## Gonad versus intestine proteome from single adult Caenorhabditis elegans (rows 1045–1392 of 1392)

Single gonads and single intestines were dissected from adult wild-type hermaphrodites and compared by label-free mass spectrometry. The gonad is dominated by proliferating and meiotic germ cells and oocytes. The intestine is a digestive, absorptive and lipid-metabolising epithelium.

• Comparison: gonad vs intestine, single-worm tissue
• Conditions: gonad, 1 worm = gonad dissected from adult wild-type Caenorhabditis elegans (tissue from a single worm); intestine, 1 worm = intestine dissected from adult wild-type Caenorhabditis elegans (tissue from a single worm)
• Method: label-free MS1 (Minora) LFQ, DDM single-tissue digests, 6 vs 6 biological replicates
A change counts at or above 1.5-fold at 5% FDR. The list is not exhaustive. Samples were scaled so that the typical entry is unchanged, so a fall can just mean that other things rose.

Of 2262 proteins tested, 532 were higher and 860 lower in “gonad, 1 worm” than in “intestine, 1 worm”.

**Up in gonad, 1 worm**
• C09G9.1 – Rhomboid domain-containing protein — 2.6×, 6/6 agree
• snx-3 – PX domain-containing protein — 2.6×, 6/6 agree
• larp-1 – La-related protein 1 — 2.6×, 6/6 agree
• mrpl-28 – 39S ribosomal protein L28, mitochondrial — 2.6×, 6/6 agree
• mrps-17 – Small ribosomal subunit protein uS17m — 2.6×, 6/6 agree
• rde-12 – DEAD-box ATP-dependent RNA helicase rde-12 — 2.6×, 6/6 agree
• C02D5.4 – Glutathione S-transferase omega — 2.6×, 5/5 agree
• mbf-1 – HTH cro/C1-type domain-containing protein — 2.5×, 6/6 agree
• mrpl-34 – L51_S25_CI-B8 domain-containing protein — 2.5×, 6/6 agree
• abcf-3 – ABC transporter, class F — 2.5×, 6/6 agree
• hda-1 – Histone deacetylase 1 — 2.5×, 6/6 agree
• skr-4 – Skp1-related protein — 2.5×, 4/4 agree
• hars-1 – Histidine--tRNA ligase — 2.5×, 6/6 agree
• nova-1 – KH domain-containing protein — 2.5×, 6/6 agree
• cct-6 – T-complex protein 1 subunit zeta — 2.5×, 6/6 agree
• hpo-29 – N-alpha-acetyltransferase 16, NatA auxiliary subunit — 2.4×, 6/6 agree
• mag-1 – Protein mago nashi homolog — 2.4×, 6/6 agree
• sti-1 – Stress-induced-phosphoprotein 1 — 2.4×, 6/6 agree
• mrps-18.c – Mitochondrial Ribosomal Protein, Small — 2.4×, 6/6 agree
• mrpl-49 – Large ribosomal subunit protein mL49 — 2.4×, 6/6 agree
• mct-2 – MFS domain-containing protein — 2.4×, 6/6 agree
• mrpl-54 – Mitochondrial Ribosomal Protein, Large — 2.4×, 6/6 agree
• pbs-5 – Proteasome subunit pbs-5 — 2.4×, 6/6 agree
• icd-2 – Nascent polypeptide-associated complex subunit alpha — 2.4×, 6/6 agree
• CELE_F53F4.11 – Ribosomal L1 domain-containing protein — 2.4×, 6/6 agree
• mma-1 – Leucine-rich PPR motif-containing protein, mitochondrial — 2.4×, 6/6 agree
• eif-3.H – Eukaryotic translation initiation factor 3 subunit H — 2.4×, 6/6 agree
• baf-1 – Barrier-to-autointegration factor 1 — 2.4×, 6/6 agree
• rsp-4 – Probable splicing factor, arginine/serine-rich 4 — 2.4×, 6/6 agree
• nars-1 – Asparagine--tRNA ligase, cytoplasmic — 2.3×, 6/6 agree
• abcf-1 – ABC transporter, class F — 2.3×, 6/6 agree
• ima-3 – Importin subunit alpha-3 — 2.3×, 6/6 agree
• pars-1 – proline--tRNA ligase — 2.3×, 6/6 agree
• cps-6 – Endonuclease G, mitochondrial — 2.3×, 6/6 agree
• CELE_Y54E10A.6 – B3_4 domain-containing protein — 2.3×, 6/6 agree
• eif-3.G – Eukaryotic translation initiation factor 3 subunit G — 2.3×, 6/6 agree
• gcn-1 – TOG domain-containing protein — 2.3×, 6/6 agree
• dif-1 – Protein dif-1 — 2.3×, 6/6 agree
• rpl-23A.2 – Large ribosomal subunit protein uL23B — 2.3×, 6/6 agree
• hsp-1 – Heat shock protein hsp-1 — 2.2×, 6/6 agree
• egl-45 – Eukaryotic translation initiation factor 3 subunit A — 2.2×, 6/6 agree
• eif-3.L – Eukaryotic translation initiation factor 3 subunit L — 2.2×, 6/6 agree
• pab-1 – Polyadenylate-binding protein — 2.2×, 6/6 agree
• sucg-1 – Succinate--CoA ligase [GDP-forming] subunit beta, mitochondrial — 2.2×, 6/6 agree
• rpn-3 – 26S proteasome non-ATPase regulatory subunit 3 — 2.2×, 6/6 agree
• C28H8.3 – Uncharacterized helicase C28H8.3 — 2.2×, 6/6 agree
• abcf-2 – ABC transporter, class F — 2.2×, 6/6 agree
• pbs-4 – Proteasome subunit beta type-2 — 2.2×, 6/6 agree
• pbs-2 – Proteasome subunit beta — 2.2×, 6/6 agree
• rnp-4 – RNA-binding protein rnp-4 — 2.2×, 6/6 agree
• CELE_W08E12.7 – Peptidase_M24 domain-containing protein — 2.2×, 6/6 agree
• rsp-3 – Probable splicing factor, arginine/serine-rich 3 — 2.1×, 6/6 agree
• dlc-1 – Dynein light chain 1, cytoplasmic — 2.1×, 6/6 agree
• F49C12.11 – Translation machinery-associated protein 7 homolog — 2.1×, 6/6 agree
• eif-3.D – Eukaryotic translation initiation factor 3 subunit D — 2.1×, 6/6 agree
• Y92H12BR.3 – Uncharacterized protein Y92H12BR.3 — 2.1×, 5/6 agree
• pas-1 – Proteasome subunit alpha type-6 — 2.1×, 6/6 agree
• eif-3.B – Eukaryotic translation initiation factor 3 subunit B — 2.1×, 6/6 agree
• rpn-9 – 26S proteasome non-ATPase regulatory subunit 13 — 2.1×, 6/6 agree
• smo-1 – Small ubiquitin-related modifier — 2.1×, 6/6 agree
• mrps-16 – Small ribosomal subunit protein bS16m — 2.1×, 6/6 agree
• pud-3 – 5C820 — 2.1×, 6/6 agree
• npp-20 – Protein SEC13 homolog — 2.1×, 6/6 agree
• eif-3.K – Eukaryotic translation initiation factor 3 subunit K — 2.1×, 6/6 agree
• CELE_F28C6.8 – Phosphatidylglycerophosphatase and protein-tyrosine phosphatase 1 — 2.1×, 6/6 agree
• cox-15 – Cytochrome OXidase assembly protein — 2.1×, 6/6 agree
• cif-1 – COP9/Signalosome and eIF3 complex-shared subunit 1 — 2.1×, 6/6 agree
• tomm-20 – Mitochondrial import receptor subunit TOM20 homolog — 2.1×, 6/6 agree
• rpt-4 – Probable 26S proteasome regulatory subunit 10B — 2.1×, 6/6 agree
• rpn-13 – Proteasomal ubiquitin receptor ADRM1 homolog — 2×, 6/6 agree
• mrps-11 – Mitochondrial Ribosomal Protein, Small — 2×, 6/6 agree
• hsp-110 – Heat shock protein 110 — 2×, 6/6 agree
• mrpl-12 – Mitochondrial Ribosomal Protein, Large — 2×, 6/6 agree
• hsp-90 – Heat shock protein 90 — 2×, 6/6 agree
• rpn-5 – PCI domain-containing protein — 2×, 6/6 agree
• eif-3.I – Eukaryotic translation initiation factor 3 subunit I — 2×, 6/6 agree
• phb-2 – Mitochondrial prohibitin complex protein 2 — 2×, 6/6 agree
• pbs-1 – Proteasome subunit beta — 1.9×, 6/6 agree
• rpt-2 – Probable 26S proteasome regulatory subunit 4 — 1.9×, 6/6 agree
• mrps-28 – Mitochondrial Ribosomal Protein, Small — 1.9×, 6/6 agree
• C11D2.7 – PUA domain-containing protein — 1.9×, 6/6 agree
• iffb-1 – Eukaryotic translation initiation factor 5B — 1.9×, 6/6 agree
• eif-2alpha – Eukaryotic translation initiation factor 2 subunit 1 — 1.9×, 6/6 agree
• mlc-5 – Myosin-2 essential light chain — 1.9×, 6/6 agree
• CELE_T28D6.6 – OBG-type G domain-containing protein — 1.9×, 6/6 agree
• xrn-2 – 5'-3' exoribonuclease 2 homolog — 1.9×, 6/6 agree
• rpt-5 – 26S protease regulatory subunit 6A — 1.9×, 6/6 agree
• rpn-6.1 – Probable 26S proteasome regulatory subunit rpn-6.1 — 1.9×, 6/6 agree
• eif-3.E – Eukaryotic translation initiation factor 3 subunit E — 1.9×, 6/6 agree
• rpn-11 – 26S proteasome non-ATPase regulatory subunit 14 — 1.9×, 6/6 agree
• wars-1 – tryptophan--tRNA ligase — 1.9×, 6/6 agree
• rpt-3 – Probable 26S proteasome regulatory subunit 6B — 1.9×, 6/6 agree
• phb-1 – Mitochondrial prohibitin complex protein 1 — 1.9×, 6/6 agree
• eif-2gamma – protein-synthesizing GTPase — 1.9×, 6/6 agree
• eif-3.F – Eukaryotic translation initiation factor 3 subunit F — 1.9×, 6/6 agree
• arp-1 – Actin-Related Proteins — 1.8×, 6/6 agree
• rpt-1 – 26S proteasome regulatory subunit 7 — 1.8×, 6/6 agree
• wah-1 – Worm AIF (Apoptosis inducing factor) Homolog — 1.8×, 6/6 agree
• eif-3.C – Eukaryotic translation initiation factor 3 subunit C — 1.8×, 6/6 agree
• abce-1 – ABC transporter, class E — 1.8×, 6/6 agree
• lam-1 – LAMinin related. See also lmb — 1.8×, 6/6 agree
• F27D4.4 – Zinc finger CCCH domain-containing protein 15 homolog — 1.8×, 6/6 agree
• pbs-7 – Proteasome subunit beta — 1.8×, 6/6 agree
• CELE_F30F8.9 – LETM1 domain-containing protein — 1.7×, 6/6 agree
• CELE_F42A10.5 – Protein CDV3 homolog — 1.7×, 6/6 agree
• kars-1 – Lysine--tRNA ligase — 1.7×, 6/6 agree
• pas-5 – Proteasome subunit alpha type-5 — 1.7×, 6/6 agree
• rpn-2 – 26S proteasome non-ATPase regulatory subunit 1 — 1.7×, 6/6 agree
• pbs-3 – Proteasome subunit beta type-3 — 1.7×, 6/6 agree
• pas-6 – Proteasome subunit alpha type-1 — 1.7×, 6/6 agree
• kin-3 – Casein kinase II subunit alpha — 1.7×, 6/6 agree
• asg-1 – Probable ATP synthase subunit g 1, mitochondrial — 1.7×, 6/6 agree
• Y47D3A.21 – Density-regulated protein homolog — 1.7×, 6/6 agree
• CELE_Y53G8AR.9 – C3H1-type domain-containing protein — 1.7×, 6/6 agree
• rpn-12 – 26S proteasome non-ATPase regulatory subunit 8 — 1.7×, 6/6 agree
• pas-4 – Proteasome subunit alpha type-7 — 1.7×, 6/6 agree
• tomm-40 – Mitochondrial import receptor subunit TOM40 homolog — 1.7×, 6/6 agree
• pbs-6 – Proteasome subunit beta type-1 — 1.7×, 6/6 agree
• pas-2 – Proteasome subunit alpha type-2 — 1.7×, 6/6 agree
• epi-1 – Laminin-like protein epi-1 — 1.7×, 6/6 agree
• mtss-1 – Single-stranded DNA-binding protein, mitochondrial — 1.6×, 6/6 agree
• rpl-35A – Large ribosomal subunit protein eL33 — 1.6×, 6/6 agree
• eif-2beta – Eukaryotic translation initiation factor 2 subunit 2 — 1.6×, 6/6 agree
• pas-7 – Proteasome subunit alpha type-3 — 1.6×, 6/6 agree
• dss-1 – Probable 26S proteasome complex subunit dss-1 — 1.6×, 6/6 agree
• sqd-1 – Homologous to Drosophila SQD (Squid) protein — 1.6×, 6/6 agree
• rsp-6 – Probable splicing factor, arginine/serine-rich 6 — 1.6×, 6/6 agree
• dars-1 – Aspartate--tRNA ligase, cytoplasmic — 1.6×, 6/6 agree
• lam-2 – Laminin-like protein lam-2 — 1.6×, 6/6 agree
• gsp-1 – Serine/threonine-protein phosphatase PP1-alpha — 1.6×, 6/6 agree
• rars-1 – Probable arginine--tRNA ligase, cytoplasmic — 1.6×, 6/6 agree
• nmt-1 – Probable glycylpeptide N-tetradecanoyltransferase — 1.6×, 6/6 agree
• rpn-8 – MPN domain-containing protein — 1.6×, 6/6 agree
• fars-1 – phenylalanine--tRNA ligase — 1.6×, 6/6 agree
• rps-9 – Small ribosomal subunit protein uS4 — 1.5×, 6/6 agree
• rpl-27 – Large ribosomal subunit protein eL27 — 1.5×, 6/6 agree

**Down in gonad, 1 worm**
• lbp-7 – Fatty acid-binding protein homolog 7 — 3.5×, 4/4 agree
• lec-10 – Galectin — 3.5×, 5/5 agree
• CELE_Y119D3B.21 – Protein KRI1 homolog — 3.5×, 3/3 agree
• aagr-3 – DUF5110 domain-containing protein — 3.5×, 5/5 agree
• marb-1 – Isochorismatase domain-containing protein — 3.5×, 6/6 agree
• rme-1 – Receptor Mediated Endocytosis — 3.4×, 6/6 agree
• cup-2 – Derlin-1 — 3.4×, 4/4 agree
• gdh-1 – Glutamate dehydrogenase — 3.4×, 6/6 agree
• ubxn-1 – UBX domain-containing protein 1 — 3.4×, 6/6 agree
• spcs-3 – Signal peptidase complex subunit 3 — 3.4×, 5/5 agree
• alh-1 – Aldedh domain-containing protein — 3.4×, 6/6 agree
• ctc-1 – Cytochrome c oxidase subunit 1 — 3.3×, 6/6 agree
• rsp-2 – Probable splicing factor, arginine/serine-rich 2 — 3.3×, 5/5 agree
• CELE_W10C8.5 – arginine kinase — 3.3×, 5/5 agree
• CELE_Y76B12C.3 – Sep15_SelM domain-containing protein — 3.3×, 2/2 agree
• F36G3.2 – Uncharacterized protein F36G3.2 — 3.3×, 4/4 agree
• ret-1 – Reticulon-like protein — 3.3×, 6/6 agree
• acs-13 – Long-chain-fatty-acid--CoA ligase — 3.3×, 6/6 agree
• sec-11 – Signal peptidase complex catalytic subunit SEC11 — 3.3×, 6/6 agree
• dnj-16 – J domain-containing protein — 3.2×, 4/4 agree
• arf-1 – ADP-ribosylation factor 1-like 2 — 3.2×, 6/6 agree
• mtx-2 – Metaxin-2 homolog — 3.2×, 6/6 agree
• ttr-36 – TransThyretin-Related family domain — 3.1×, 5/5 agree
• pdi-2 – Protein disulfide-isomerase 2 — 3.1×, 6/6 agree
• CELE_F46C5.9 – WD_REPEATS_REGION domain-containing protein — 3.1×, 4/4 agree
• cpr-6 – Cathepsin B-like cysteine proteinase 6 — 3.1×, 6/6 agree
• CELE_F52B5.2 – Protein kinase domain-containing protein — 3.1×, 5/5 agree
• spp-14 – Saposin B-type domain-containing protein — 3.1×, 5/5 agree
• mai-2 – ATPase inhibitor mai-2, mitochondrial — 3.1×, 5/5 agree
• CELE_Y105E8A.11 – BolA-like protein 3 — 3×, 4/4 agree
• ragc-1 – RAs-related GTP binding protein C homolog — 3×, 2/2 agree
• ard-1 – Alcohol/Ribitol Dehydrogenase family — 3×, 6/6 agree
• ech-1.2 – Enoyl-CoA Hydratase — 3×, 6/6 agree
• mpdu-1 – Mannose-P-dolichol utilization defect 1 protein homolog — 3×, 6/6 agree
• nuaf-3 – NADH dehydrogenase [ubiquinone] 1 alpha subcomplex assembly factor 3 — 3×, 4/4 agree
• msra-1 – peptide-methionine (S)-S-oxide reductase — 3×, 6/6 agree
• gpb-1 – Guanine nucleotide-binding protein subunit beta-1 — 3×, 5/5 agree
• aps-1 – AP complex subunit sigma — 3×, 4/4 agree
• unc-44 – AO66 ankyrin — 3×, 3/3 agree
• glrx-22 – Glutaredoxin domain-containing protein — 2.9×, 6/6 agree
• arf-3 – ADP-ribosylation factor — 2.9×, 6/6 agree
• pcca-1 – Propionyl-CoA carboxylase alpha chain, mitochondrial — 2.9×, 5/5 agree
• CELE_Y73F8A.27 – 2Fe-2S ferredoxin-type domain-containing protein — 2.9×, 3/3 agree
• pdi-3 – Protein disulfide-isomerase — 2.9×, 6/6 agree
• CELE_F33H2.6 – TPR_REGION domain-containing protein — 2.9×, 6/6 agree
• lpd-8 – NFU1 iron-sulfur cluster scaffold homolog, mitochondrial — 2.8×, 4/4 agree
• ctc-2 – Cytochrome c oxidase subunit 2 — 2.8×, 6/6 agree
• rab-6.1 – Ras-related protein rab-6.1 — 2.8×, 6/6 agree
• ent-2 – Equilibrative Nucleoside Transporter — 2.8×, 5/5 agree
• tmed-10 – GOLD domain-containing protein — 2.8×, 6/6 agree
• CELE_R166.2 – Cleft lip and palate transmembrane protein 1 homolog — 2.8×, 5/5 agree
• kat-1 – Acetyl-CoA acetyltransferase homolog, mitochondrial — 2.8×, 6/6 agree
• dhs-6 – SCP2 domain-containing protein — 2.7×, 6/6 agree
• CELE_Y17G7B.3 – Lactamase_B domain-containing protein — 2.7×, 4/4 agree
• F09E5.3 – Putative deoxyribose-phosphate aldolase — 2.7×, 6/6 agree
• pccb-1 – Propionyl Coenzyme A Carboxylase Beta subunit — 2.7×, 5/5 agree
• ogdh-1 – 2-oxoglutarate dehydrogenase, mitochondrial — 2.7×, 6/6 agree
• rab-35 – RAB family — 2.7×, 6/6 agree
• CELE_ZK418.5 – BOS complex subunit TMEM147 — 2.7×, 4/4 agree
• arl-8 – ADP-ribosylation factor-like protein 8B — 2.7×, 5/5 agree
• plst-1 – PLaSTin (Actin bundling protein) homolog — 2.7×, 6/6 agree
• C32E8.9 – Ethylmalonyl-CoA decarboxylase — 2.7×, 2/2 agree
• mvk-1 – MeValonate Kinase — 2.6×, 5/5 agree
• vpr-1 – Major sperm protein — 2.6×, 6/6 agree
• snap-1 – SNAP (Soluble NSF Attachment Protein) homolog — 2.6×, 5/5 agree
• CELE_F42G8.10 – NADH dehydrogenase [ubiquinone] 1 beta subcomplex subunit 11, mitochondrial — 2.6×, 6/6 agree
• stt-3 – Dolichyl-diphosphooligosaccharide--protein glycosyltransferase subunit stt-3 — 2.6×, 6/6 agree
• ttr-24 – TransThyretin-Related family domain — 2.6×, 5/5 agree
• spcs-1 – Signal peptidase complex subunit 1 — 2.6×, 2/2 agree
• cyn-5 – Peptidyl-prolyl cis-trans isomerase 5 — 2.6×, 6/6 agree
• rab-1 – RAB family — 2.6×, 6/6 agree
• CELE_T02H6.11 – Cytochrome b-c1 complex subunit 7 — 2.5×, 6/6 agree
• C14B9.10 – Complex III subunit 9 — 2.5×, 6/6 agree
• gpdh-3 – Probable glycerol-3-phosphate dehydrogenase, mitochondrial — 2.5×, 5/5 agree
• fahd-1 – Oxaloacetate tautomerase fahd-1, mitochondrial — 2.5×, 5/5 agree
• acs-1 – Fatty Acid CoA Synthetase family — 2.5×, 5/5 agree
• hsp-3 – Heat shock 70 kDa protein C — 2.5×, 6/6 agree
• ZK686.3 – Probable dolichyl-diphosphooligosaccharide--protein glycosyltransferase subunit 3 — 2.5×, 6/6 agree
• nduo-4 – NADH-ubiquinone oxidoreductase chain 4 — 2.5×, 4/4 agree
• mccc-1 – MethylCrotonoyl-Coenzyme A Carboxylase (Alpha) — 2.5×, 6/6 agree
• pod-2 – acetyl-CoA carboxylase — 2.5×, 6/6 agree
• F37H8.5 – GILT-like protein F37H8.5 — 2.5×, 5/5 agree
• kdp-1 – KASH (Klarsicht/ANC-1/Syne Homology) Domain Protein — 2.5×, 6/6 agree
• C01G10.9 – Methylthioribose-1-phosphate isomerase — 2.5×, 5/5 agree
• ostd-1 – Dolichyl-diphosphooligosaccharide--protein glycosyltransferase subunit 2 — 2.4×, 6/6 agree
• CELE_F44E7.9 – Rab5-interacting protein — 2.4×, 6/6 agree
• dad-1 – Dolichyl-diphosphooligosaccharide--protein glycosyltransferase subunit dad-1 — 2.4×, 6/6 agree
• ubql-1 – Ubiquilin — 2.4×, 6/6 agree
• sec-24.1 – Yeast SEC homolog — 2.4×, 5/5 agree
• tmed-4 – GOLD domain-containing protein — 2.4×, 6/6 agree
• R53.4 – Putative ATP synthase subunit f, mitochondrial — 2.4×, 6/6 agree
• cpl-1 – Cathepsin L-like — 2.4×, 6/6 agree
• CELE_R53.5 – Peroxiredoxin-like 2 activated in M-CSF stimulated monocytes — 2.4×, 5/5 agree
• copd-1 – Probable coatomer subunit delta — 2.4×, 6/6 agree
• B0250.5 – Probable 3-hydroxyisobutyrate dehydrogenase, mitochondrial — 2.4×, 6/6 agree
• cox-5b – Cytochrome OXidase assembly protein — 2.4×, 6/6 agree
• ttr-35 – TransThyretin-Related family domain — 2.4×, 5/5 agree
• CELE_Y69A2AR.3 – NADH dehydrogenase [ubiquinone] flavoprotein 3, mitochondrial — 2.3×, 6/6 agree
• ant-1.1 – ADP/ATP translocase — 2.3×, 6/6 agree
• lec-9 – Galectin — 2.3×, 6/6 agree
• emc-1 – ER membrane protein complex subunit 1 — 2.3×, 6/6 agree
• CELE_R151.2 – ribose-phosphate diphosphokinase — 2.3×, 6/6 agree
• cox-6A – Cytochrome c oxidase subunit 6A, mitochondrial — 2.3×, 6/6 agree
• ufm-1 – Ubiquitin-fold modifier 1 — 2.3×, 6/6 agree
• CELE_F36A2.7 – Cytochrome c oxidase subunit 4 — 2.3×, 6/6 agree
• tsn-1 – Staphylococcal nuclease domain-containing protein — 2.3×, 6/6 agree
• faah-4 – Monoglyceride lipase faah-4 — 2.3×, 5/5 agree
• CELE_F54C9.3 – Ovule protein — 2.3×, 6/6 agree
• dpyd-1 – Dihydropyrimidine dehydrogenase [NADP(+)] — 2.3×, 5/5 agree
• rab-7 – RAB family — 2.3×, 6/6 agree
• snb-1 – Synaptobrevin-1 — 2.3×, 5/5 agree
• cytb-5.2 – Cytochrome b5 heme-binding domain-containing protein — 2.3×, 6/6 agree
• mccc-2 – Probable methylcrotonoyl-CoA carboxylase beta chain, mitochondrial — 2.3×, 6/6 agree
• vit-5 – Vitellogenin-5 — 2.3×, 6/6 agree
• ribo-1 – Dolichyl-diphosphooligosaccharide--protein glycosyltransferase subunit 1 — 2.3×, 6/6 agree
• R102.4 – Uncharacterized protein R102.4 — 2.3×, 5/5 agree
• nuo-1 – NADH dehydrogenase [ubiquinone] flavoprotein 1, mitochondrial — 2.3×, 6/6 agree
• pqn-52 – Prion-like-(Q/N-rich)-domain-bearing protein — 2.3×, 5/6 agree
• let-60 – Ras protein let-60 — 2.3×, 5/5 agree
• vit-1 – Vitellogenin-1 — 2.2×, 6/6 agree
• ucr-1 – Cytochrome b-c1 complex subunit 1, mitochondrial — 2.2×, 6/6 agree
• lpd-9 – LiPid Depleted — 2.2×, 6/6 agree
• CELE_F29B9.11 – Cytochrome c oxidase polypeptide VIIc — 2.2×, 6/6 agree
• atp-2 – ATP synthase subunit beta, mitochondrial — 2.2×, 6/6 agree
• tpp-2 – Tripeptidyl-peptidase 2 — 2.2×, 6/6 agree
• lias-1 – Lipoyl synthase, mitochondrial — 2.2×, 5/5 agree
• chc-1 – Probable clathrin heavy chain 1 — 2.2×, 6/6 agree
• sdhb-1 – Succinate dehydrogenase [ubiquinone] iron-sulfur subunit, mitochondrial — 2.2×, 6/6 agree
• cox-7c – Cytochrome c oxidase polypeptide VIIc — 2.2×, 6/6 agree
• ttr-46 – Transthyretin-like protein 46 — 2.2×, 6/6 agree
• nuo-6 – NADH dehydrogenase [ubiquinone] 1 beta subcomplex subunit 4 — 2.2×, 6/6 agree
• CELE_F38A5.2 – TraB domain-containing protein — 2.2×, 5/5 agree
• CELE_R04F11.2 – ATP synthase subunit e, mitochondrial — 2.2×, 6/6 agree
• isp-1 – Cytochrome b-c1 complex subunit Rieske, mitochondrial — 2.1×, 6/6 agree
• ostb-1 – Dolichyl-diphosphooligosaccharide--protein glycosyltransferase 48 kDa subunit — 2.1×, 6/6 agree
• CELE_Y41D4A.4 – Transmembrane 9 superfamily member — 2.1×, 5/5 agree
• rhi-1 – Probable rho GDP-dissociation inhibitor — 2.1×, 5/5 agree
• nkb-1 – Sodium/potassium-transporting ATPase subunit beta-1 — 2.1×, 6/6 agree
• moma-1 – MICOS complex subunit MIC27 — 2.1×, 6/6 agree
• copb-1 – Coatomer subunit beta — 2.1×, 6/6 agree
• cey-4 – CSD domain-containing protein — 2.1×, 6/6 agree
• lbp-3 – Fatty acid-binding protein homolog 3 — 2.1×, 5/5 agree
• cox-5A – Cytochrome c oxidase subunit 5A, mitochondrial — 2.1×, 6/6 agree
• fum-1 – Probable fumarate hydratase, mitochondrial — 2.1×, 6/6 agree
• spcs-2 – Signal peptidase complex subunit 2 — 2.1×, 6/6 agree
• dnpp-1 – Aspartyl aminopeptidase — 2.1×, 6/6 agree
• cox-6b – Cytochrome OXidase assembly protein — 2.1×, 6/6 agree
• ucr-11 – Ubiquinol-Cytochrome c oxidoReductase complex — 2.1×, 6/6 agree
• cts-1 – Probable citrate synthase, mitochondrial — 2×, 6/6 agree
• C18B2.4 – GRAM domain-containing protein — 2×, 5/5 agree
• atp-3 – ATP synthase subunit O, mitochondrial — 2×, 6/6 agree
• letm-1 – LETM1 (Leucine zipper, EF-hand, TransMembrane mitochondrial protein) homolog — 2×, 6/6 agree
• CELE_T27E9.2 – Cytochrome b-c1 complex subunit 6 — 2×, 6/6 agree
• ril-1 – RNAi-Induced Longevity — 2×, 6/6 agree
• nuo-4 – NADH dehydrogenase [ubiquinone] 1 alpha subcomplex subunit 10, mitochondrial — 2×, 6/6 agree
• CELE_F44E5.1 – ATP synthase subunit e, mitochondrial — 2×, 6/6 agree
• nuo-2 – NADH dehydrogenase [ubiquinone] iron-sulfur protein 3, mitochondrial — 2×, 6/6 agree
• ndub-2 – Probable NADH dehydrogenase [ubiquinone] 1 beta subcomplex subunit 2, mitochondrial — 2×, 6/6 agree
• hsp-17 – SHSP domain-containing protein — 2×, 4/4 agree
• CELE_T24H7.9 – GyrI-like domain-containing protein — 2×, 5/5 agree
• mel-32 – Serine hydroxymethyltransferase — 2×, 6/6 agree
• anc-1 – Nuclear anchorage protein 1 — 2×, 5/6 agree
• CELE_F25H2.4 – MPN domain-containing protein — 2×, 6/6 agree
• chch-3 – MICOS complex subunit MIC19 — 1.9×, 6/6 agree
• cyc-1 – Cytochrome c domain-containing protein — 1.9×, 6/6 agree
• rab-5 – RAB family — 1.9×, 6/6 agree
• CELE_W04C9.2 – MICOS complex subunit MIC13 — 1.9×, 6/6 agree
• F01G4.6 – Phosphate carrier protein, mitochondrial — 1.9×, 6/6 agree
• drr-2 – RRM domain-containing protein — 1.9×, 6/6 agree
• vit-4 – Vitellogenin-4 — 1.9×, 6/6 agree
• sec-23 – Protein transport protein SEC23 — 1.9×, 5/5 agree
• mdh-2 – Malate dehydrogenase, mitochondrial — 1.9×, 6/6 agree
• ndub-7 – NADH dehydrogenase [ubiquinone] 1 beta subcomplex subunit 7 — 1.8×, 6/6 agree
• CELE_Y69A2AR.18 – ATP synthase subunit gamma — 1.8×, 6/6 agree
• F58F12.1 – ATP synthase subunit delta, mitochondrial — 1.8×, 6/6 agree
• C34B2.8 – NADH dehydrogenase [ubiquinone] 1 alpha subcomplex subunit 13 — 1.8×, 6/6 agree
• clic-1 – Clathrin light chain — 1.8×, 6/6 agree
• tfg-1 – Protein tfg-1 — 1.8×, 6/6 agree
• cox-4 – Cytochrome c oxidase subunit 4 — 1.8×, 6/6 agree
• atp-5 – ATP synthase subunit d, mitochondrial — 1.8×, 6/6 agree
• CELE_Y63D3A.7 – NADH dehydrogenase [ubiquinone] 1 alpha subcomplex subunit 2 — 1.8×, 6/6 agree
• gpc-2 – G protein gamma domain-containing protein — 1.8×, 5/5 agree
• atp-1 – ATP synthase subunit alpha, mitochondrial — 1.8×, 6/6 agree
• C16A3.5 – NADH dehydrogenase [ubiquinone] 1 beta subcomplex subunit 9 — 1.8×, 6/6 agree
• ilys-5 – lysozyme — 1.8×, 6/6 agree
• CELE_Y51H1A.3 – NADH dehydrogenase [ubiquinone] 1 beta subcomplex subunit 8, mitochondrial — 1.8×, 6/6 agree
• F54A3.5 – MICOS complex subunit Mic10 — 1.8×, 6/6 agree
• vit-6 – Vitellogenin-6 — 1.8×, 6/6 agree
• cope-1 – Coatomer subunit epsilon — 1.8×, 5/5 agree
• CELE_F56A8.3 – Disease resistance R13L4/SHOC-2-like LRR domain-containing protein — 1.8×, 6/6 agree
• ech-5 – Enoyl-CoA Hydratase — 1.8×, 6/6 agree
• vit-2 – Vitellogenin-2 — 1.8×, 6/6 agree
• nduf-9 – NmrA domain-containing protein — 1.7×, 6/6 agree
• CELE_F59C6.5 – NADH dehydrogenase [ubiquinone] 1 beta subcomplex subunit 10 — 1.7×, 6/6 agree
• gpdh-2 – Probable glycerol-3-phosphate dehydrogenase 2 — 1.7×, 6/6 agree
• atp-4 – ATP synthase-coupling factor 6, mitochondrial — 1.7×, 6/6 agree
• C18E9.4 – NADH dehydrogenase [ubiquinone] 1 beta subcomplex subunit 3 — 1.7×, 6/6 agree
• CELE_Y54F10AM.5 – NADH dehydrogenase [ubiquinone] 1 alpha subcomplex subunit 8 — 1.7×, 6/6 agree
• emc-2 – ER membrane protein complex subunit 2 — 1.7×, 6/6 agree
• pdi-1 – Protein disulfide-isomerase 1 — 1.7×, 6/6 agree
• nduf-11 – NADH Ubiquinone oxidoreductase Fe-S protein — 1.7×, 6/6 agree
• vit-3 – Vitellogenin-3 — 1.7×, 6/6 agree
• tcc-1 – Transmembrane and Coiled-Coil protein — 1.7×, 6/6 agree
• sar-1 – Small COPII coat GTPase SAR1 — 1.7×, 5/5 agree
• nduv-2 – Probable NADH dehydrogenase [ubiquinone] flavoprotein 2, mitochondrial — 1.7×, 6/6 agree
• ndua-5 – Probable NADH dehydrogenase [ubiquinone] 1 alpha subcomplex subunit 5 — 1.7×, 6/6 agree
• CELE_Y47G6A.22 – DeHydrogenases, Short chain — 1.7×, 5/5 agree
• nuo-5 – NADH-ubiquinone oxidoreductase 75 kDa subunit, mitochondrial — 1.6×, 6/6 agree
• hpo-18 – ATP synthase subunit epsilon, mitochondrial — 1.6×, 6/6 agree
• nduo-1 – NADH-ubiquinone oxidoreductase chain 1 — 1.6×, 6/6 agree
• vdac-1 – Probable voltage-dependent anion-selective channel — 1.6×, 5/6 agree
• rab-11.1 – Ras-related protein rab-11.1 — 1.5×, 6/6 agree